IRF5 – Interferon regulatory factor 5 in Homo sapiens

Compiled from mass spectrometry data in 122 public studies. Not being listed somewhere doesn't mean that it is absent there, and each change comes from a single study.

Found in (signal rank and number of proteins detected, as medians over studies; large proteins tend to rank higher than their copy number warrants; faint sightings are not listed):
• monocyte-derived mature dendritic cells (Homo sapiens with Human alphaherpesvirus 2); no. 1100 of 3900 (1 study)
• THP-1 cells (Homo sapiens with Semliki Forest virus); no. 1400 of 4900 (1 study)
• monocyte-derived mature dendritic cells; no. 1200 of 3900 (1 study)
• circulating osteoprogenitor cells; no. 1100 of 2900 (1 study)
• monocyte-derived dendritic cells; no. 980 of 2100 (1 study)
• monocytes (Homo sapiens with Zika virus); no. 1200 of 2800 (1 study)
• mature monocyte-derived dendritic cells (Homo sapiens with human herpesvirus 2); no. 1400 of 3800 (1 study)
• monocyte-derived mature dendritic cells (Homo sapiens with Human alphaherpesvirus 1); no. 1500 of 3900 (1 study)
• monocytes; no. 1300 of 2900 (4 studies, 1200 to 2000)
• lymphoblastoid cells; no. 1400 of 3600 (2 studies, 1200 to 1600)
• mature monocyte-derived dendritic cells; no. 1500 of 3800 (1 study)
• THP-1 macrophages; no. 1700 of 4800 (7 studies, 1400 to 2500)
• monocyte-derived macrophages; no. 1700 of 4300 (7 studies, 1100 to 2000)
• iPSC-derived microglia; no. 2000 of 6500 (3 studies, 1000 to 2400)
• iPSC-derived macrophages; no. 1800 of 5300 (3 studies, 1700 to 2400)
• microglia; no. 2300 of 7200 (1 study)
• mature monocyte-derived dendritic cells (Homo sapiens with human herpesvirus 1); no. 1700 of 3800 (1 study)
• SeAx cells; no. 1700 of 3500 (1 study)
• THP-1 cells; no. 2000 of 5100 (13 studies, middle half 1400 to 2600)
• RC-K8 cells; no. 2600 of 7800 (1 study)
• THP-1 macrophages (Homo sapiens with Vaccinia virus); no. 2600 of 7200 (1 study)
• leukemic stem/progenitor cells; no. 2700 of 7800 (1 study)
• Mono-Mac-6 cells; no. 2400 of 6000 (1 study)
• SD-1 cells; no. 2400 of 5700 (1 study)
• THP-1 cells (Homo sapiens with Mycobacterium marinum); no. 1800 of 3100 (1 study)
• bone marrow plasma cells; no. 2500 of 5900 (1 study)
• mobilized peripheral blood CD34+ cells; no. 3000 of 8300 (1 study)
• ME-1 cells; no. 2600 of 5800 (1 study)
• OCI-AML2 cells; no. 2400 of 5200 (2 studies, 1900 to 3000)
• ovarian tumor; no. 2800 of 6400 (1 study)
• HMy2.C1R cells; no. 3100 of 7700 (1 study)
• U1 cells (Homo sapiens with Human immunodeficiency virus 1); no. 2900 of 6400 (1 study)
• KG-1 cells; no. 2800 of 6000 (1 study)
• MV4-11 cells; no. 2900 of 6300 (6 studies, 2300 to 4300)
• U937 cells; no. 2900 of 6100 (4 studies, 2400 to 3600)
• LOUCY cells; no. 2300 of 3600 (1 study)
• chronic lymphocytic leukemia cells; no. 2200 of 3400 (2 studies, 1900 to 2600)
• HUVEC; no. 3100 of 6500 (1 study)
• MM.1S cells; no. 3000 of 5900 (7 studies, 2000 to 3100)
• lymphoma cell lines; no. 3700 of 9100 (1 study)
• OCI-AML3 cells; no. 3100 of 6000 (1 study)
• macrophages; no. 2500 of 3900 (1 study)
• Ramos cells; no. 3300 of 6800 (1 study)
• ML-2 cells; no. 3100 of 5800 (1 study)
• T2 cells; no. 2800 of 4700 (1 study)
• OCI-AML5 cells; no. 3100 of 5900 (1 study)
• JJN-3 cells; no. 3800 of 8400 (1 study)
• peripheral blood mononuclear cells; no. 3300 of 6100 (4 studies, 2500 to 3700)
• vertebra; no. 3200 of 5700 (1 study)
• CD34+ bone marrow cells; no. 2700 of 4100 (1 study)
• vertebra bone marrow; no. 3200 of 5400 (1 study)
• MM6 cells; no. 3400 of 5900 (1 study)
• RKO cells; no. 3600 of 6700 (2 studies, 3300 to 3900)
• Kasumi-1 cells; no. 3400 of 5900 (1 study)
• pancreatic tumor; no. 3900 of 7600 (1 study)
• TEX cells; no. 3700 of 6800 (1 study)
• peripheral blood leukemia cells; no. 3400 of 5600 (2 studies, 3100 to 3700)
• CD34+ hematopoietic stem/progenitor cells; no. 3800 of 7000 (1 study)
• NCI-H929 cells; no. 4300 of 8500 (1 study)
• peripheral blood AML blasts; no. 3500 of 5500 (1 study)
• A431 cells; no. 4200 of 7900 (1 study)
• pelvis bone marrow; no. 3600 of 5500 (1 study)
• MCF7 cells; no. 4600 of 8900 (1 study)
• pelvis; no. 3600 of 5400 (1 study)
• K029A cells; no. 4000 of 6600 (1 study)
• A549 cells; no. 4600 of 8400 (2 studies, 4400 to 4700)
• AML cells; no. 3900 of 5700 (3 studies, 1900 to 3900)
• EOL-1 cells; no. 3900 of 5900 (1 study)
• AML blasts; no. 3900 of 5800 (2 studies, 3500 to 4400)
• MOLM-13 cells; no. 4900 of 7600 (2 studies, 3700 to 6100)
• cultured cancer cells; no. 5100 of 8300 (1 study)
• synovial membrane; no. 4700 of 7000 (1 study)
• GAMG cells; no. 5100 of 7400 (1 study)
• MCF7 and T47D cells; no. 5200 of 7400 (1 study)
• LP-1 cells; no. 5600 of 8100 (1 study)
• HaCaT cells; no. 5700 of 8400 (1 study)
• HEK293 cells; no. 6000 of 8700 (1 study)
• T-REx-293 cells; no. 6200 of 8900 (1 study)
• head and neck squamous cell carcinoma tumor; no. 6300 of 9200 (1 study)

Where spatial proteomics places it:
• cytosol; NCI-H1975 cells

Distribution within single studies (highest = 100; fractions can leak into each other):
• haematopoietic and lymphoid cancer cell lines 100, pleura cancer cell lines 29, prostate cancer cell lines 28, pancreas cancer cell lines 25, down to soft tissue cancer cell lines 11
• HCC1187 cells 100, MCF7 cells 79, HCC1954 cells 61, LCC2 cells 44, down to BT-549 cells 30
• BT-20 cells 100, MCF7 cells 95, MDA-MB-157 cells 89, SUM149PT cells 74, down to CAL-51 cells 36
• HCC1937 cells 100, MDA-MB-468 cells 69, HCC1599 cells 68, SUM185PE cells 53, down to MDA-MB-453 cells 25
• Mono-Mac-6 cells 100, SD-1 cells 100, ME-1 cells 92, MM1 cells 91, down to UT-7 cells 15
• COG-LL-356h cells 100, CCRF-SB cells 98, COG-LL-394h cells 43, Kasumi-10 cells 39, down to MOLT-4 cells 4
• RKO cells 100, GAMG cells 29, HEK293 cells 10, LNCaP cells 7, down to A549 cells 2

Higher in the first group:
• TGS1 knockdown vs control shRNA [human acute myeloid leukaemia cells]: 1.5-fold (n=3)
• EBV infection (28 days) vs uninfected [primary B cells isolated from human peripheral blood and cultured]: 1.4-fold (n=3)
• 100 U interferon-beta vs vehicle at time point 7 [primary human CD4 T cells]: 1.5-fold (n=4)
• 12 h after BCR stimulation vs before stimulation [primary chronic lymphocytic leukemia B cells from peripheral blood of patients, cultured ex vivo]: 2.2-fold (n=6)
• 24 h after BCR stimulation vs before stimulation [primary chronic lymphocytic leukemia B cells from peripheral blood of patients, cultured ex vivo]: 4-fold (n=6)
• 48 h after BCR stimulation vs before stimulation [primary chronic lymphocytic leukemia B cells from peripheral blood of patients, cultured ex vivo]: 3.3-fold (n=6)
• 96 h after BCR stimulation vs before stimulation [primary chronic lymphocytic leukemia B cells from peripheral blood of patients, cultured ex vivo]: 3.2-fold (n=6)
• gefitinib-resistant HCC827/GR vs parental HCC827 [human HCC827 lung adenocarcinoma cells]: 4-fold (n=3)
• ATP5F1B knockout vs wild type [human HEK293 cells]: quantified only in ATP5F1B KO (n=3)
• doxycycline-induced SPG7 E409Q vs uninduced (DMSO) [human HEK cells with inducible His-tagged SPG7]: 1.7-fold (n=5)
• IFNγ plus LPS (48 h) vs untreated [macrophages differentiated from human induced pluripotent stem cells]: 2-fold (n=3)
• IFNγ plus LPS vs IL-4 (48 h) [macrophages differentiated from human induced pluripotent stem cells]: 1.8-fold (n=3)
• CTL019 CAR-T cells (3 days) vs no CAR-T cells, non-targeting control [human JeKo-1 mantle cell lymphoma cells with CRISPR activation]: 2.7-fold (n=3)
• long-term estrogen-deprived (LTED) cells in their own estrogen-free medium vs parental cells in normal medium [human MCF7 breast cancer cells]: 2-fold (n=3)
• long-term estrogen deprivation vs parental regular medium [human MCF7 breast cancer cells]: 1.8-fold (n=3)
• RMC-7977 (168 h) vs DMSO [human PANC-1 pancreatic cancer cells]: 2.2-fold (n=3)
• PMA-differentiated M0 macrophages vs undifferentiated THP-1 monocytes [PMA-differentiated human THP-1 macrophages vs human THP-1 cells]: 1.9-fold (n=3)
• 10 µM L41 (72 h) vs untreated [human U251 glioblastoma cells]: 1.7-fold (n=3)

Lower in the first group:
• chronic BRAF-inhibitor resistant vs parental, both DMSO-treated [human K029A melanoma cells]: 5.3-fold (n=3)
• tamoxifen-resistant (TAMR) cells with 4-hydroxytamoxifen vs parental cells in normal medium [human MCF7 breast cancer cells]: quantified only in parental (n=3)
• CAF-induced MDSC vs immature dendritic cells [monocyte-derived myeloid cells from healthy human blood donors]: 1.8-fold (n=3)
• radioresistant OE33R vs parental radiosensitive OE33P [human OE33 oesophageal adenocarcinoma cells]: 1.6-fold (n=4)
• TBXT-inhibiting DARPin D4 vs control DARPin E3_5, both with non-targeting sgRNA [human UM-Chor1 chordoma cells expressing Cas9]: 1.8-fold (n=3)

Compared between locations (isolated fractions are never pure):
• nucleus vs cytosol, resting cells [Homo sapiens CD4+ T cells]: 2.8-fold lower (n=3)
• membrane/organelle fraction vs cytosol, resting cells [Homo sapiens CD4+ T cells]: 2.2-fold lower (n=3)

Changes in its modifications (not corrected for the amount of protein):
• K96 acetylation (Q13568): KANSL2 knockout vs wild type [human JJN3 multiple myeloma cells]: 1.6-fold higher (n=4)
• S446 phosphorylation (Q13568): 30 min anti-IgM stimulation vs unstimulated, both with DMSO solvent [human BL-2 Burkitt lymphoma cells]: 2.3-fold higher (n=2)